**Ogg1 (N-glycosylase/DNA lyase) in Mus musculus**

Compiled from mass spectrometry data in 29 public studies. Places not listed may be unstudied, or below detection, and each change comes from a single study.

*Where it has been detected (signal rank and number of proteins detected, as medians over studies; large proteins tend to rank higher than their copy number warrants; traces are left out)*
- microglia | rank 2800 of 7400 (3 studies, 2700 to 5900)
- MIN6 cells | rank 3800 of 8300 (1 study)
- pancreas | rank 3800 of 7900 (1 study)
- naive CD4+ T cells | rank 2800 of 4200 (2 studies, 2500 to 3100)
- B16-F10 cells | rank 3800 of 7400 (1 study)
- cancer-associated fibroblasts | rank 3400 of 5500 (1 study)
- CD8+ T cells | rank 3900 of 7100 (3 studies, 3600 to 5000)
- MH22a cells | rank 3800 of 6300 (1 study)
- round spermatids | rank 3700 of 6100 (2 studies, 3200 to 4300)
- IMG microglial cells | rank 4500 of 8100 (1 study)
- muscle stem cells | rank 4100 of 6900 (1 study)
- activated B cells | rank 4500 of 7800 (2 studies, 4400 to 4500)
- embryonic fibroblasts | rank 4600 of 7700 (1 study)
- spinal cord macrophages | rank 4900 of 8400 (1 study)
- B cells | rank 4500 of 6800 (2 studies, 3900 to 5200)
- ML-1 cells | rank 4700 of 7000 (1 study)
- spermatocytes | rank 4700 of 7000 (1 study)
- kidney glomerulus | rank 5400 of 8800 (1 study)
- lymph node T cells | rank 4800 of 7000 (1 study)
- spleen | rank 5600 of 8300 (1 study)

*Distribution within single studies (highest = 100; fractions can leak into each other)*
- microglia 100, cultured microglia 2, BV-2 cells 1

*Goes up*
- Usp30 knockout vs wild type, IL-2 maintained, in in vitro activated cytotoxic T lymphocytes from mouse, maintained in IL-2: 1.6x (n=4)
- cerulein-induced acute pancreatitis vs sham, in pancreas of mice: 1.5x (n=6)

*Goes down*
- activated vs naive, in primary B cells from mouse lymph nodes: 4.2x (n=3)
- LPS and IL-4 (24 h) vs naive, in CD19+ B cells sorted from lymph nodes of adult C57BL/6 mice: 2.2x (n=3)
- TLR9 ligand added vs none, in Rock1 knockout B cells stimulated with anti-IgM and anti-CD40, in splenic CD23+ B cells from mice, purified and stimulated in vitro: 1.3x (n=4)
- anti-CD40 + IL-4 (40 h) vs naive, in B cells purified from lymph nodes of adult C57BL/6 mice: 2.7x (n=3)
- anti-IgM (40 h) vs naive, in B cells purified from lymph nodes of adult C57BL/6 mice: 3.6x (n=3)
- anti-IgM + anti-CD40 (40 h) vs naive, in B cells purified from lymph nodes of adult C57BL/6 mice: 4.8x (n=3)
- anti-IgM + anti-CD40 + IL-4 (40 h) vs naive, in B cells purified from lymph nodes of adult C57BL/6 mice: 3.4x (n=3)
- anti-IgM + IL-4 (40 h) vs naive, in B cells purified from lymph nodes of adult C57BL/6 mice: 3.1x (n=3)
- Compound 27 Elovl1 inhibitor (5 days) vs vehicle, in cytoplasmic fraction of bone marrow cells from INR leukemic mice co-cultured with bone marrow endothelial cells: 1.6x (n=3)
- CD3/CD28 activation for 48 h vs non-stimulated, empty vector, in primary CD4+ T cells from mice transduced with an empty vector: 1.8x (n=4)
- CD3/CD28 stimulation for 48 h vs not stimulated, Foxk1 knockout, in CD8+ T cells from wild-type mice: 2.5x (n=4)
- early diplotene vs late pachytene spermatocytes, in sorted male germ cells from mouse testis: 1.7x (n=3)

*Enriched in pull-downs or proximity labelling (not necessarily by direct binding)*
- double-stranded ISD vs single-stranded ISD DNA, in nucleic acid affinity pull-downs from lysates of mouse RAW 264.7 macrophages: 2.6x (n=4)